# Exometabolites in spent medium of axenic Phaeodactylum tricornutum cultures, day 12 versus day 0

Phaeodactylum tricornutum is a model marine diatom. Axenic cultures were grown in batch and the spent medium was sampled on the day of inoculation and 12 days later. Small molecules released by algae into the surrounding water (the phycosphere) are thought to shape which bacteria associate with them. Polar metabolites were concentrated by solid-phase extraction and measured by HILIC LC-MS/MS in negative ion mode.

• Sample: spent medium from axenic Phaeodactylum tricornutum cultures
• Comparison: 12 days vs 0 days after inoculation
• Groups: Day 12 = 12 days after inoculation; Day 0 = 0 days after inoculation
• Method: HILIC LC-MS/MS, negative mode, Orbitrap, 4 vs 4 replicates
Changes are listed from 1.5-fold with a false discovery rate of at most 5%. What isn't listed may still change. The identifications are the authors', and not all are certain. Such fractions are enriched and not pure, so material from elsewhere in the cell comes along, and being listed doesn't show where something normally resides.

Of 33 compounds tested, 23 were higher and none lower in “Day 12” than in “Day 0”.

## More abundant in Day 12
2-Oxovaleric acid: 390×; Pantothenic acid: 310×; 4-Hydroxy-2-quinolinecarboxylic acid: 300×; Indole-3-pyruvic acid: 280×; Adenine: 210×; Indole-3-acetic acid: 180×; Lumichrome: 110×; 4-Hydroxyphenyllactic acid: 100×; Dethiobiotin: 100×; 4-Hydroxybenzoic acid: 99×; Hypoxanthine: 70×; 4-Pyridoxic acid: 69×; 5-Hydroxyindoleacetic acid: 46×; 2-Hydroxyphenylacetic acid: 37×; N-Acetylleucine: 29×; Phenylalanine: 28×; Pyrrole-2-carboxylic acid: 28×; N-Acetylhexosamine: 24×; Shikimic acid: 18×; Nicotinic acid or Isonicotinic acid: 8.6×; Galacturonic acid: 6.7×; Citraconic acid: 3.7×; N-Methylglutamic acid: 2.7×.

Tryptophan-derived indoles rise strongly, including indole-3-pyruvic acid and the auxin indole-3-acetic acid, a known mediator of algal–bacterial signalling. Vitamin-related compounds also accumulate: the riboflavin breakdown product lumichrome, the biotin precursor dethiobiotin, pantothenic acid and the vitamin B6 catabolite 4-pyridoxic acid. Levels in the medium reflect rising cell density as well as release per cell, and older cultures may also leak metabolites through cell death.